# Cricetulus griseus small monomeric GTPase (Rab5c)

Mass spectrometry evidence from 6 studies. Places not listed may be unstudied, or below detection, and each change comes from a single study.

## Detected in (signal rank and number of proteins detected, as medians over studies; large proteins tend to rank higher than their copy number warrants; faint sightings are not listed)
  CHO-K1 cells: no. 820 of 4400 (3 studies, 210 to 1600)
  V79 cells: no. 720 of 2200 (1 study)
  CHO-K1GS cells: no. 1100 of 4700 (1 study)

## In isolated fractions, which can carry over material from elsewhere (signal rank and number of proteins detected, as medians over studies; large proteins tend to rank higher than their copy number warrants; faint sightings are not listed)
  CHO cells, culture medium: no. 370 of 1400 (1 study)

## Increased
  concentrated feed (hyperosmolality) vs control medium addition, day 6 — CHO DP-12 cells in fed-batch suspension culture, day 6 — 2.6x (n=4)